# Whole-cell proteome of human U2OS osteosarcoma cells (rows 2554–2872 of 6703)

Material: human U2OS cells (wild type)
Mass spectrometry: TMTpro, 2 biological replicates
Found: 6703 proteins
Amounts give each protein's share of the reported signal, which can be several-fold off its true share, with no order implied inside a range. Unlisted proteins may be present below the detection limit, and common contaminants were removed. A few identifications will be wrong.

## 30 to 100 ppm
Alpha- and gamma-adaptin-binding protein p34 (AAGAB); Lysophosphatidylserine lipase ABHD12 (ABHD12); Arf-GAP with coiled-coil, ANK repeat and PH domain-containing protein 2 (ACAP2); Beta-actin-like protein 2 (ACTBL2); Ferroptosis suppressor protein 1 (AIFM2); Aldo-keto reductase family 1 member C3 (AKR1C3); Anaphase-promoting complex subunit 4 (ANAPC4); Anaphase-promoting complex subunit 7 (ANAPC7); AP-1 complex subunit gamma-like 2 (AP1G2); AP-1 complex subunit sigma-2 (AP1S2); DCC-interacting protein 13-alpha (APPL1); Rho GTPase-activating protein 12 (ARHGAP12); Rho GTPase-activating protein 29 (ARHGAP29); Rho guanine nucleotide exchange factor 10 (ARHGEF10); Rho guanine nucleotide exchange factor 17 (ARHGEF17); Rho guanine nucleotide exchange factor 18 (ARHGEF18); Rho guanine nucleotide exchange factor 40 (ARHGEF40); Rho guanine nucleotide exchange factor 7 (ARHGEF7); E3 ubiquitin-protein ligase ARIH1 (ARIH1); Armadillo repeat-containing protein 6 (ARMC6).
Beta-arrestin-1 (ARRB1); Argininosuccinate lyase (ASL); Probable bifunctional dTTP/UTP pyrophosphatase/methyltransferase protein (ASMTL); Tether containing UBX domain for GLUT4 (ASPSCR1); Copper transport protein ATOX1 (ATOX1); Endoplasmic reticulum transmembrane helix translocase (ATP13A1); Plasma membrane calcium-transporting ATPase 1 (ATP2B1); ATP synthase peripheral stalk subunit F6, mitochondrial (ATP5PF); Methylglutaconyl-CoA hydratase, mitochondrial (AUH); Beta-2-microglobulin (B2M); BAG family molecular chaperone regulator 5 (BAG5); Barrier-to-autointegration factor (BANF1); Protein bicaudal D homolog 1 (BICD1); Uncharacterized protein C1orf198 (C1orf198); Splicing factor C9orf78 (C9orf78); Caspase activity and apoptosis inhibitor 1 (CAAP1); Calcium-binding and coiled-coil domain-containing protein 2 (CALCOCO2); Calpain-7 (CAPN7); F-actin-capping protein subunit alpha-2 (CAPZA2); Core-binding factor subunit beta (CBFB).
Coiled-coil domain-containing protein 43 (CCDC43); Mitochondrial potassium channel (CCDC51); Coiled-coil domain-containing protein 6 (CCDC6); Cyclin-dependent kinase 11B (CDK11B); Threonylcarbamoyladenosine tRNA methylthiotransferase (CDKAL1); Centrosomal protein 43 (CEP43); Cilia- and flagella-associated protein 20 (CFAP20); Cingulin (CGN); Charged multivesicular body protein 6 (CHMP6); Cold-inducible RNA-binding protein (CIRBP); Cytoskeleton-associated protein 2 (CKAP2); Chloride channel CLIC-like protein 1 (CLCC1); Calmin (CLMN); Putative lipid scramblase CLPTM1 (CLPTM1); CCR4-NOT transcription complex subunit 3 (CNOT3); COMM domain-containing protein 8 (COMMD8); COP9 signalosome complex subunit 8 (COPS8); Ubiquinone biosynthesis protein COQ9, mitochondrial (COQ9); Coronin-2B (CORO2B); Copine-1 (CPNE1).
Cytochrome b5 (CYB5A); Disheveled-associated activator of morphogenesis 1 (DAAM1); mRNA-decapping enzyme 1A (DCP1A); Probable ATP-dependent RNA helicase DDX49 (DDX49); DENN domain-containing protein 4C (DENND4C); Deoxyguanosine kinase, mitochondrial (DGUOK); DIS3-like exonuclease 2 (DIS3L2); DnaJ homolog subfamily B member 5 (DNAJB5); Mitochondrial import inner membrane translocase subunit TIM14 (DNAJC19); Dedicator of cytokinesis protein 1 (DOCK1); tRNA-dihydrouridine(20) synthase [NAD(P)+]-like (DUS2); Cytoplasmic dynein 1 intermediate chain 2 (DYNC1I2); Cytoplasmic dynein 2 heavy chain 1 (DYNC2H1); Ephrin-B1 (EFNB1); Elongator complex protein 6 (ELP6); (Bos taurus) similar to Pregnancy zone protein, partial (ENSEMBL:ENSBTAP00000037665); 3'-5' exoribonuclease 1 (ERI1); Separin (ESPL1); RNA-binding protein EWS (EWSR1); Exosome complex component RRP40 (EXOSC3).
Exosome complex component RRP46 (EXOSC5); Exosome complex component RRP42 (EXOSC7); Exostosin-2 (EXT2); Serine protease FAM111A (FAM111A); F-box only protein 22 (FBXO22); FHF complex subunit HOOK interacting protein 2A (FHIP2A); Acidic fibroblast growth factor intracellular-binding protein (FIBP); FK506-binding protein 15 (FKBP15); Fibronectin type-III domain-containing protein 3A (FNDC3A); Fibronectin type III domain-containing protein 3B (FNDC3B); FERM domain-containing protein 5 (FRMD5); FERM domain-containing protein 6 (FRMD6); Lysosomal alpha-glucosidase (GAA); Large ribosomal subunit protein mL64 (GADD45GIP1); Transcriptional repressor p66-alpha (GATAD2A); Transcriptional repressor p66-beta (GATAD2B); ADP-ribosylation factor-binding protein GGA1 (GGA1); Growth hormone-inducible transmembrane protein (GHITM); DNA replication complex GINS protein PSF2 (GINS2); Glutamate dehydrogenase 1, mitochondrial (GLUD1).
Guanine nucleotide-binding protein G(I)/G(S)/G(T) subunit beta-1 (GNB1); Glucosamine 6-phosphate N-acetyltransferase (GNPNAT1); Golgin subfamily A member 5 (GOLGA5); Transcription initiation factor IIB (GTF2B); General transcription factor 3C polypeptide 3 (GTF3C3); Translation factor GUF1, mitochondrial (GUF1); Histone deacetylase 2 (HDAC2); HEAT repeat-containing protein 6 (HEATR6); Heme-binding protein 2 (HEBP2); Porphobilinogen deaminase (HMBS); Heterogeneous nuclear ribonucleoprotein L-like (HNRNPLL); Heat shock factor protein 1 (HSF1); Iron-sulfur cluster assembly factor IBA57, mitochondrial (IBA57); Isopentenyl-diphosphate Delta-isomerase 1 (IDI1); Intraflagellar transport protein 122 homolog (IFT122); Intraflagellar transport protein 25 homolog (IFT25); Intraflagellar transport protein 27 homolog (IFT27); Immunoglobulin-binding protein 1 (IGBP1); U3 small nucleolar ribonucleoprotein protein IMP3 (IMP3); Inner centromere protein (INCENP).
Inositol polyphosphate 1-phosphatase (INPP1); Inositol polyphosphate 4-phosphatase type II (INPP4B); Integrator complex subunit 13 (INTS13); Interferon regulatory factor 2-binding protein 1 (IRF2BP1); Probable E3 ubiquitin-protein ligase IRF2BPL (IRF2BPL); Isochorismatase domain-containing protein 1 (ISOC1); Uncharacterized protein KIAA1671 (KIAA1671); Kinesin-like protein KIF20B (KIF20B); Kinesin-like protein KIF21A (KIF21A); Importin subunit alpha-5 (KPNA1); Importin subunit alpha-7 (KPNA6); Trans-3-hydroxy-L-proline dehydratase (L3HYPDH); Glutathione S-transferase LANCL1 (LANCL1); Inner nuclear membrane protein Man1 (LEMD3); Phosphatidate phosphatase LPIN1 (LPIN1); Lipoma-preferred partner (LPP); Leucine-rich repeat-containing protein 57 (LRRC57); U6 snRNA-associated Sm-like protein LSm4 (LSM4); Putative RNA-binding protein Luc7-like 2 (LUC7L2); Tyrosine-protein kinase Lyn (LYN).
Acyl-protein thioesterase 1 (LYPLA1); Cation-dependent mannose-6-phosphate receptor (M6PR); Mitotic spindle assembly checkpoint protein MAD2B (MAD2L2); Dolichyl-diphosphooligosaccharide--protein glycosyltransferase subunit MAGT1 (MAGT1); Protein MAK16 homolog (MAK16); Methyl-CpG-binding domain protein 3 (MBD3); Methylcrotonoyl-CoA carboxylase subunit alpha, mitochondrial (MCCC1); Major facilitator superfamily domain-containing protein 10 (MFSD10); Melanoma inhibitory activity protein 2 (MIA2); [F-actin]-monooxygenase MICAL2 (MICAL2); [F-actin]-monooxygenase MICAL3 (MICAL3); Mitotic deacetylase-associated SANT domain protein (MIDEAS); DNA mismatch repair protein Mlh1 (MLH1); CDK-activating kinase assembly factor MAT1 (MNAT1); MOB kinase activator 1B (MOB1B); MORC family CW-type zinc finger protein 3 (MORC3); M-phase phosphoprotein 8 (MPHOSPH8); Large ribosomal subunit protein uL14m (MRPL14); Large ribosomal subunit protein uL3m (MRPL3); Large ribosomal subunit protein mL46 (MRPL46).
Large ribosomal subunit protein mL62 (MRPL58); Small ribosomal subunit protein bS1m (MRPS28); Metastasis-associated protein MTA1 (MTA1); Phosphatidylinositol-3,5-bisphosphate 3-phosphatase MTMR6 (MTMR6); Myosin regulatory light chain 12B (MYL12B); Nuclear cap-binding protein subunit 3 (NCBP3); Neurochondrin (NCDN); Nuclear receptor corepressor 2 (NCOR2); Neuronal calcium sensor 1 (NCS1); Necdin (NDN); NADH dehydrogenase [ubiquinone] 1 alpha subcomplex subunit 12 (NDUFA12); Adaptin ear-binding coat-associated protein 2 (NECAP2); Ubiquitin-like protein NEDD8 (NEDD8); Neuronal growth regulator 1 (NEGR1); NF-X1-type zinc finger protein NFXL1 (NFXL1); Protein NipSnap homolog 1 (NIPSNAP1); Protein NipSnap homolog 3A (NIPSNAP3A); Notchless protein homolog 1 (NLE1); Neurogenic locus notch homolog protein 2 (NOTCH2); Ribosome biogenesis protein NSA2 homolog (NSA2).
Nuclear ubiquitous casein and cyclin-dependent kinase substrate 1 (NUCKS1); Bis(5'-nucleosyl)-tetraphosphatase [asymmetrical] (NUDT2); FMR1-interacting protein NUFIP2 (NUFIP2); Protein numb homolog (NUMB); Nuclear transport factor 2 (NUTF2); Obscurin-like protein 1 (OBSL1); Inositol polyphosphate 5-phosphatase OCRL (OCRL); Protein odr-4 homolog (ODR4); Oxysterol-binding protein-related protein 6 (OSBPL6); Ubiquitin thioesterase OTUB1 (OTUB1); Mitochondrial inner membrane protein OXA1L (OXA1L); Platelet-activating factor acetylhydrolase IB subunit alpha1 (PAFAH1B3); Serine/threonine-protein kinase PAK 4 (PAK4); Lymphokine-activated killer T-cell-originated protein kinase (PBK); Pericentriolar material 1 protein (PCM1); [Pyruvate dehydrogenase [acetyl-transferring]]-phosphatase 1, mitochondrial (PDP1); Peroxisomal membrane protein PEX14 (PEX14); Glycerol-3-phosphate phosphatase (PGP); Phosphatidylserine decarboxylase proenzyme, mitochondrial (PISD); 1-phosphatidylinositol 4,5-bisphosphate phosphodiesterase delta-1 (PLCD1).
Xaa-Arg dipeptidase (PM20D2); Patatin-like phospholipase domain-containing protein 6 (PNPLA6); GDP-fucose protein O-fucosyltransferase 2 (POFUT2); DNA polymerase delta subunit 3 (POLD3); DNA-directed RNA polymerases I, II, and III subunit RPABC1 (POLR2E); Palmitoyl-protein thioesterase 1 (PPT1); Proline-rich protein PRCC (PRCC); Proteasome subunit beta type-10 (PSMB10); PSME3-interacting protein (PSME3IP1); Prostaglandin F2 receptor negative regulator (PTGFRN); Peptidyl-tRNA hydrolase 2, mitochondrial (PTRH2); Dihydropteridine reductase (QDPR); Transcriptional regulator QRICH1 (QRICH1); Ras-related protein Rab-11B (RAB11B); Ras-related protein Rab-12 (RAB12); Ras-related protein Rab-2A (RAB2A); Ras-related protein Rab-31 (RAB31); Ras-related protein Rab-3B (RAB3B); Ras-related protein Rab-5B (RAB5B); Ras-related protein Rab-8A (RAB8A).
Ras-related protein Rap-2b (RAP2B); Rap guanine nucleotide exchange factor 6 (RAPGEF6); Ras-associated and pleckstrin homology domains-containing protein 1 (RAPH1); Retinoblastoma-binding protein 5 (RBBP5); E3 ubiquitin-protein ligase RBBP6 (RBBP6); Ribosomal biogenesis factor (RBIS); GTP-binding protein Rheb (RHEB); Rho-related GTP-binding protein RhoG (RHOG); Rhophilin-2 (RHPN2); RAD50-interacting protein 1 (RINT1); Regulator of MON1-CCZ1 complex (RMC1); Protein XRP2 (RP2); Ribulose-phosphate 3-epimerase (RPE); Ribosomal RNA-processing protein 7 homolog A (RRP7A); RUN and FYVE domain-containing protein 1 (RUFY1); RUN and FYVE domain-containing protein 2 (RUFY2); Serine--tRNA ligase, mitochondrial (SARS2); Protein SCAF11 (SCAF11); Retinoid-inducible serine carboxypeptidase (SCPEP1); SCY1-like protein 2 (SCYL2).
45 kDa calcium-binding protein (SDF4); Splicing factor 3B subunit 6 (SF3B6); Sideroflexin-3 (SFXN3); Peroxisomal membrane protein PMP34 (SLC25A17); Equilibrative nucleoside transporter 1 (SLC29A1); Adenosine 3'-phospho 5'-phosphosulfate transporter 1 (SLC35B2); Solute carrier family 35 member F2 (SLC35F2); Survival of motor neuron-related-splicing factor 30 (SMNDC1); Vacuolar-sorting protein SNF8 (SNF8); U1 small nuclear ribonucleoprotein A (SNRPA); U2 small nuclear ribonucleoprotein A' (SNRPA1); Sorting nexin-4 (SNX4); Sperm-associated antigen 5 (SPAG5); Spastin (SPAST); Kinetochore protein Spc24 (SPC24); Msx2-interacting protein (SPEN); Maspardin (SPG21); SRSF protein kinase 1 (SRPK1); Serine/arginine-rich splicing factor 10 (SRSF10); Serine/arginine-rich splicing factor 6 (SRSF6).
Serine/arginine-rich splicing factor 7 (SRSF7); Cohesin subunit SA-1 (STAG1); Stomatin (STOM); Spermatid perinuclear RNA-binding protein (STRBP); Striatin-interacting protein 1 (STRIP1); Transcription initiation factor TFIID subunit 10 (TAF10); Transcription initiation factor TFIID subunit 7 (TAF7); Serine/threonine-protein kinase TAO1 (TAOK1); Threonine--tRNA ligase, mitochondrial (TARS2); Threonine--tRNA ligase 2, cytoplasmic (TARS3); TBC1 domain family member 1 (TBC1D1); TBC1 domain family member 10B (TBC1D10B); TBC1 domain family member 24 (TBC1D24); Tubulin-specific chaperone A (TBCA); Ribosome quality control complex subunit TCF25 (TCF25); THO complex subunit 7 (THOC7); tRNA (guanine(6)-N(2))-methyltransferase THUMP3 (THUMPD3); Thymocyte nuclear protein 1 (THYN1); TIP41-like protein (TIPRL); Transmembrane 9 superfamily member 4 (TM9SF4).
Transmembrane emp24 domain-containing protein 2 (TMED2); Putative divalent cation/proton antiporter TMEM165 (TMEM165); Mitochondrial import receptor subunit TOM22 homolog (TOMM22); Thiopurine S-methyltransferase (TPMT); TNF receptor-associated factor 2 (TRAF2); Transcription intermediary factor 1-alpha (TRIM24); tRNA (guanine(27)-N(2))-dimethyltransferase (TRMT1L); Protein tweety homolog 3 (TTYH3); Tubulin alpha-8 chain (TUBA8); Thioredoxin-like protein 1 (TXNL1); Splicing factor U2AF 35 kDa subunit (U2AF1); Ubiquitin-associated domain-containing protein 1 (UBAC1); Putative E3 ubiquitin-protein ligase UBR7 (UBR7); UBX domain-containing protein 1 (UBXN1); UBX domain-containing protein 7 (UBXN7); Uncharacterized protein FLJ45252 (Uncharacterized); Unhealthy ribosome biogenesis protein 2 homolog (URB2); Ubiquitin carboxyl-terminal hydrolase 19 (USP19); Ubiquitin carboxyl-terminal hydrolase 48 (USP48); Ubiquitin carboxyl-terminal hydrolase 8 (USP8).
U3 small nucleolar RNA-associated protein 18 homolog (UTP18); U3 small nucleolar RNA-associated protein 25 homolog (UTP25); Something about silencing protein 10 (UTP3); Vang-like protein 1 (VANGL1); Synaptic vesicle membrane protein VAT-1 homolog-like (VAT1L); Vacuolar protein-sorting-associated protein 25 (VPS25); Vacuolar protein-sorting-associated protein 36 (VPS36); Syndetin (VPS50); von Willebrand factor A domain-containing protein 8 (VWA8); Actin nucleation-promoting factor WASL (WASL); WD repeat domain phosphoinositide-interacting protein 3 (WDR45B); WD repeat domain phosphoinositide-interacting protein 2 (WIPI2); Tyrosine--tRNA ligase, mitochondrial (YARS2); Protein YIPF3 (YIPF3); YTH domain-containing family protein 3 (YTHDF3); Zinc finger C2HC domain-containing protein 1A (ZC2HC1A); Zinc finger CCHC domain-containing protein 8 (ZCCHC8); BUB3-interacting and GLEBS motif-containing protein ZNF207 (ZNF207); Zinc finger protein ZPR1 (ZPR1).